Rattus norvegicus Mlf1, Myeloid leukemia factor 1

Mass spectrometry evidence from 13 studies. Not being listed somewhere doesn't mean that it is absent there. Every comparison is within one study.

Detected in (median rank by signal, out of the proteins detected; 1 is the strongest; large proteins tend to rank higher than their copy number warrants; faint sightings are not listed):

plantaris muscle; rank 690 of 1100 (1 study)
spermatids; rank 1400 of 4200 (1 study)
heart; rank 1800 of 5500 (4 studies, 1200 to 2700)
skeletal muscle; rank 1500 of 3400 (1 study)
spermatocytes; rank 1800 of 4300 (1 study)
testis; rank 2200 of 5600 (1 study)
cardiomyocytes; rank 2600 of 5500 (1 study)
hippocampus; rank 2800 of 5600 (1 study)
heart left ventricle; rank 2300 of 3600 (2 studies, 2100 to 2400)
lung; rank 3800 of 7600 (2 studies, 2700 to 4900)

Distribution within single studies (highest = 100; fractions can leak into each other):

skeletal muscle 100, testis 62, lung 40

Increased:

doxorubicin vs saline — hearts of young Sprague-Dawley rats, males and females pooled — 1.9× (n=6)

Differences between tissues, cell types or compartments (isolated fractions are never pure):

leg muscle vs kidney — Rattus norvegicus — quantified only in leg muscle (n=4)
testis vs kidney — Rattus norvegicus — quantified only in testis (n=4)